## Drosophila melanogaster Tango9 LP09696p [Q9VGF5]

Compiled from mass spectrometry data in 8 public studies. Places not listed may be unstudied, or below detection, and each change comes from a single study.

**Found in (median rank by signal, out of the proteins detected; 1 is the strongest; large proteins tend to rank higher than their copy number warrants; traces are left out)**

  S2R+ cells; no. 2100 of 4200 (1 study)
  flight muscle; no. 1500 of 2200 (1 study)
  prepupa; no. 2900 of 6900 (1 study)
  testis; no. 3500 of 5700 (1 study)
  head; no. 3400 of 5100 (2 studies, 2700 to 4000)

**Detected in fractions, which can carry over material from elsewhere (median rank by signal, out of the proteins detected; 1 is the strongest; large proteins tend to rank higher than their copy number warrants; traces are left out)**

  L2-4 cells, final pellet; no. 540 of 3300 (1 study)
  L2-4 cells, membranes; no. 970 of 3900 (1 study)
  L2-4 cells, soluble nuclear extract; no. 1000 of 3800 (1 study)

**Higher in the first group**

  Drosophila melanogaster prepupae | Lsp2 knockdown vs control | 1.8× (n=6)

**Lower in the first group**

  dissected guts of adult male Drosophila melanogaster | P. entomophila infection (6 h) vs uninfected | 2.2× (n=5)
  dissected guts of adult male Drosophila melanogaster | P. entomophila infection (16 h) vs uninfected | 2.8× (n=5)
  dissected guts of adult female Drosophila melanogaster | P. entomophila infection (16 h) vs uninfected | 3× (n=5)
  Drosophila S2R+ cells | Fl(2)d knockdown vs lacZ control knockdown | 1.6× (n=4)